**Rattus norvegicus Pck1 (Phosphoenolpyruvate carboxykinase, cytosolic [GTP])**

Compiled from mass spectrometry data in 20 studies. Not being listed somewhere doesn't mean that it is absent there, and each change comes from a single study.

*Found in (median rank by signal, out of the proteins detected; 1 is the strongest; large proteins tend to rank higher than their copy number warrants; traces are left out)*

- muscle — #150 of 1400 (1 study)
- kidney — #290 of 4000 (6 studies, 73 to 360)
- liver — #390 of 3300 (13 studies, middle half 240 to 600)
- kidney tubules — #640 of 5900 (1 study)
- urine — #360 of 1900 (1 study)
- glomerulus — #1700 of 6200 (1 study)
- colon — #1200 of 1800 (1 study)
- primary hepatocytes — #1400 of 2200 (1 study)

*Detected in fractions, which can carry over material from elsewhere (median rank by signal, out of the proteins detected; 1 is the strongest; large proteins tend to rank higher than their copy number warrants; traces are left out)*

- outer renal cortex, depleted of abundant proteins — #65 of 1500 (1 study)
- juxtamedullary renal cortex, depleted of abundant proteins — #100 of 1500 (1 study)

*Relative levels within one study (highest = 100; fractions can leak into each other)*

- kidney 100, liver 51
- kidney 100

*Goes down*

- bile acid diet (1% w/w, 10 days) vs control diet — colonic epithelial cells isolated from male Wistar Munich rats — 1.4x (n=5)
- pregnancy (day 18 of gestation) vs non-pregnant — liver of adult female Wistar rats — 1.7x (n=7)

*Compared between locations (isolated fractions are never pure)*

- brain vs liver — Rattus norvegicus — quantified only in liver (n=3)
- kidney vs liver — Rattus norvegicus — 2.5x higher (n=3)
- tubules vs glomeruli, after ex vivo perifusion — Rattus norvegicus — 6.8x higher (n=3)
- liver vs brain — Rattus norvegicus — 5.8x higher (n=8, technical repeats)
- lung vs kidney — Rattus norvegicus — quantified only in kidney (n=4)
- skeletal muscle vs liver, both fresh frozen — Rattus norvegicus — 17x higher (n=4)
- testis vs liver — Rattus norvegicus — quantified only in liver (n=3)